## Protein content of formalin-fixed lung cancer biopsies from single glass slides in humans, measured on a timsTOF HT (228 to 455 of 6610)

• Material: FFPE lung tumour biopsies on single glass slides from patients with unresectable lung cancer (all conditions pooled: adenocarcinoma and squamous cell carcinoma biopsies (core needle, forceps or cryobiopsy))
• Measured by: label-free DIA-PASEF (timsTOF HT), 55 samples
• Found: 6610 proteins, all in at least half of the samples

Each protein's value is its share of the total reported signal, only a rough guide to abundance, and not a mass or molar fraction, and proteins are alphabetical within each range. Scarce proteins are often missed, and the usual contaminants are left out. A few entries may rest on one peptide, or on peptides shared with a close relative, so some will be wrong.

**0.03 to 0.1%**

• A2M
• ACP1
• ACTA2
• ACTR2
• ACTR3
• AGR2
• AHCY
• ALDH1A1
• ALDH2
• ALDOC
• AMBP
• ANXA11
• ANXA3
• ANXA7
• APEX1
• API5
• APMAP
• APOH
• APRT
• ARF4
• ARHGAP1
• ARPC2
• ATP1A1
• ATP5F1D
• ATP5ME
• BGN
• BLVRB
• C1QBP
• CA1
• CALU
• CAND1
• CAPG
• CAPN1
• CAVIN1
• CBR1
• CCT3
• CCT6A
• CD74
• CD9
• CLIC1
• CLTA
• CNDP2
• COL12A1
• COL3A1
• COL4A2
• COPA
• COPB1
• COPB2
• CORO1B
• COX4I1
• CPNE1
• CRIP2
• CSRP1
• CSTB
• CTSB
• CTSG
• CTTN
• CYB5R3
• CYCS
• DAD1
• DARS1
• DDOST
• DDX17
• DDX3X
• DHX9
• DLST
• DPYSL2
• DPYSL3
• DSTN
• DYNC1H1
• DYNLRB1
• ECH1
• EFHD2
• EIF2S3
• EIF4H
• ETFB
• F13A1
• FBL
• FBN1
• FKBP2
• FLNB
• FUBP1
• FUS
• GLUD1
• GPD2
• GYPA
• H1-10
• HADHB
• HMGA1
• HMGB1
• HNRNPAB
• HNRNPDL
• HNRNPF
• HNRNPH1
• HNRNPL
• HNRNPUL2
• HP
• HP1BP3
• HYOU1
• IDH2
• IGHG2
• IGHM
• ILF2
• JAKMIP2
• JUP
• KCTD12
• KHSRP
• LAMC1
• LAMTOR4
• LAP3
• LGALS1
• LGALS3
• LMNB2
• LRRC59
• MACROH2A1
• MAPRE1
• MDH1
• MNDA
• MT-CO2
• MYL9
• MZB1
• NAMPT
• NDUFS3
• NID1
• NONO
• ORM1
• PA2G4
• PABPC1
• PAICS
• PCBP2
• PDAP1
• PDIA4
• PDLIM1
• PGAM1
• PHB2
• PKP1
• PLXNA1
• PPP1CB
• PRDX3
• PRDX4
• PRELP
• PRKCSH
• PRKDC
• PRMT1
• PRPH
• PSMA1
• PSMA7
• PSMC2
• PSMC3
• PSMC4
• PSMD11
• PSME2
• PTBP1
• PYGM
• RAB1B
• RAB5C
• RAB6A
• RAB8B
• RAC1
• RAP1A
• RAP1B
• RCN1
• RNH1
• RPL11
• RPL13
• RPL14
• RPL15
• RPL19
• RPL22
• RPL27
• RPL29
• RPL38
• RPL6
• RPL8
• RPL9
• RPS11
• RPS13
• RPS21
• RPS27
• RPS3A
• RPS4X
• RPS7
• RRBP1
• RTCB
• RUVBL2
• S100A4
• SELENBP1
• SEPTIN2
• SEPTIN9
• SERPINA1
• SERPINB1
• SET
• SHROOM3
• SLC25A10
• SLC25A3
• SLC4A10
• SND1
• SNRPF
• SOD2
• SPTAN1
• SPTBN1
• SQOR
• SRSF3
• SSB
• SSR1
• SSR4
• ST13
• STAT1
• STIP1
• STOM
• STT3A
• SUMO2
• SYNCRIP
• TALDO1
• TCP1
• TLN1
• TMSB10
• TOMM22
• TYMP
• UBE2I
• UQCRC1
• VARS1
• VAT1
• VDAC2
• XRCC5
• YBX1
• YWHAG
• YWHAQ